Title: CTSO Cathepsin O, Homo sapiens

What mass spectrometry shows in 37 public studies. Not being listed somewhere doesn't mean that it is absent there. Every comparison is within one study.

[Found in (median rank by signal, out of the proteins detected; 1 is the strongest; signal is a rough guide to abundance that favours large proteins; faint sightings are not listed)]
bronchoalveolar lavage fluid  no. 740 of 2000 (1 study)
tear fluid  no. 860 of 2400 (3 studies, 640 to 1700)
cerebrospinal fluid  no. 670 of 1300 (6 studies, 520 to 820)
semen  no. 810 of 1800 (1 study)
urine  no. 1300 of 2100 (2 studies, 1300 to 1400)
HUVEC  no. 3000 of 8500 (1 study)
MM.1S cells  no. 3100 of 6900 (2 studies, 2300 to 3800)
valve interstitial cells  no. 3300 of 7600 (1 study)
aortic endothelial cells  no. 4200 of 8600 (1 study)
kidney endothelial cells  no. 4200 of 8500 (1 study)
liver endothelial cells  no. 4200 of 8400 (1 study)
blood outgrowth endothelial cells  no. 4300 of 8300 (1 study)
cardiac endothelial cells  no. 4300 of 8400 (1 study)
brain endothelial cells  no. 5000 of 8500 (1 study)
lung endothelial cells  no. 5100 of 8500 (1 study)
mobilized peripheral blood CD34+ cells  no. 5200 of 8300 (1 study)
iPSC-derived macrophages  no. 5900 of 9100 (1 study)
LNCaP cells  no. 5800 of 8800 (1 study)

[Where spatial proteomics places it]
nucleus (UniProt gives lysosome)  NCI-H1975 cells, NCI-H2009 cells
nucleosol (UniProt gives lysosome)  HCC827 cells

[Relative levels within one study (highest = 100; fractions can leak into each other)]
COG-LL-355h cells 100, COG-LL-394h cells 93, TMD5 cells 85, COG-LL-402h cells 75, down to MOLT-17 cells 10

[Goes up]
interferon gamma vs untreated — cultured human brain endothelial cells — 2.7× (n=3)
ancestral SARS-CoV-2 (3 days) vs UV-inactivated ancestral virus — human Calu-3 lung adenocarcinoma cells — 1.4× (n=3)
ancestral SARS-CoV-2 (3 days) vs not infected — human Calu-3 lung adenocarcinoma cells — 1.4× (n=3)
interferon gamma vs untreated — cultured human cardiac endothelial cells — 2.5× (n=3)
differentiated glioma cells vs glioma stem-like cells — conditioned medium of patient-derived human glioblastoma cell lines MGG4, MGG6 and MGG8 — quantified only in differentiated cells (n=3)
YRDC knockdown vs control knockdown, both in high threonine medium — human GSC456 glioblastoma stem cells — 2.2× (n=4)
gefitinib-resistant HCC827/GR vs parental HCC827 — human HCC827 lung adenocarcinoma cells — 2× (n=3)
replicative senescent vs proliferative, both ATP-supplemented — NP-40-soluble fraction of human IMR90 lung fibroblasts — quantified only in Senescent ATP (n=4)
Inflachromene (5 days) vs untreated — proliferative early-passage human IMR90 lung fibroblasts — quantified only in Inflachromene (n=3)
serum starvation (0.01% FBS, 1 day) vs complete medium — proliferative early-passage human IMR90 lung fibroblasts — 1.9× (n=3)
interferon gamma vs untreated — cultured human liver endothelial cells — 2× (n=3)
interferon gamma vs untreated — cultured human lung endothelial cells — 3.1× (n=3)
IL-1β priming vs unprimed — conditioned medium of placenta-derived mesenchymal stromal cells from human donors — 2× (n=3)
differentiation for 10 days vs undifferentiated, wild type — human SH-SY5Y neuroblastoma cells — 3.9× (n=3)
temozolomide for 6 days vs untreated — human U251 glioblastoma cells under continuous temozolomide treatment — quantified only in Day 6 (n=5)
temozolomide for 10 days vs untreated — human U251 glioblastoma cells under continuous temozolomide treatment — quantified only in Day 10 (n=5)

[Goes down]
subarachnoid hemorrhage vs control — cerebrospinal fluid from human patients — 1.5× (n=4)
STM METTL3 inhibitor vs DMSO — secreted proteins in conditioned medium of cultured human cells — 1.5× (n=4)
passage 0 vs day 17 of differentiation — human induced pluripotent stem cells differentiated into keratinocytes in culture — 5× (n=5)
squamous cell carcinoma vs adenocarcinoma — early-stage non-small cell lung cancer tumours — 1.5× (n=32)
large cell carcinoma vs adenocarcinoma — early-stage non-small cell lung cancer tumours — 1.4× (n=22)
large cell neuroendocrine carcinoma vs adenocarcinoma — early-stage non-small cell lung cancer tumours — 1.6× (n=10)

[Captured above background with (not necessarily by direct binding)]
3D spheres enriched for cancer stem cells vs adherent 2D culture — primary high-grade serous ovarian cancer cells derived from patient ascites and cultured ex vivo — 7.7× (n=10)

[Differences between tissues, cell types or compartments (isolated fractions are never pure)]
late vs early endosomes, infected without amphotericin B — Homo sapiens A549 cells — 13× higher (n=3)